== PPIC – Peptidyl-prolyl cis-trans isomerase in Macaca mulatta ==

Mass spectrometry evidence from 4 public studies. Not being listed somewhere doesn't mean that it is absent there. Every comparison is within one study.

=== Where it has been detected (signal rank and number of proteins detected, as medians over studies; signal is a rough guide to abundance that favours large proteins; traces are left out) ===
- seminal plasma; rank 110 of 1600 (1 study)
- cerebrospinal fluid; rank 390 of 750 (1 study)
- thyroid gland; rank 1500 of 5000 (1 study)
- uterus; rank 2200 of 4800 (1 study)
- lung; rank 2600 of 6200 (1 study)
- aortic arch; rank 2400 of 4800 (1 study)
- adrenal gland; rank 3000 of 7100 (1 study)
- stomach; rank 3300 of 6600 (1 study)
- skin of back; rank 3100 of 5300 (1 study)
- cecum; rank 3800 of 6500 (1 study)
- ileocecum; rank 3400 of 5300 (1 study)
- liver; rank 3400 of 4900 (1 study)
- kidney; rank 3800 of 5900 (1 study)
- duodenum; rank 3800 of 5900 (1 study)
- thymus; rank 4800 of 6800 (1 study)

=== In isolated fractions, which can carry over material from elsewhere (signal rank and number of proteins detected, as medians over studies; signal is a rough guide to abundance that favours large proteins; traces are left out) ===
- amniotic fluid, depleted of abundant proteins; rank 330 of 1300 (1 study)

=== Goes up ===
- aortic arch of female rhesus macaques | elderly (23-27 years) vs juvenile (3 years) | 4-fold (n=4)
- aortic arch of female rhesus macaques | elderly (23-27 years) vs young adult (7-8 years) | 3.6-fold (n=4)